**A0A287L8J4 Pyruvate kinase, Hordeum vulgare**

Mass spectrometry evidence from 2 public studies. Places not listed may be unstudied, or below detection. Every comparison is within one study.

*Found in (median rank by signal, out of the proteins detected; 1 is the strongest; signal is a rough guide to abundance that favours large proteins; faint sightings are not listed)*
  shoot	#380 of 1800 (1 study)
  root	#540 of 1900 (1 study)
  root tip	#2700 of 3900 (1 study)

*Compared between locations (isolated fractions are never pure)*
  Hordeum vulgare; shoot vs root, untreated: 1.6× higher (n=3)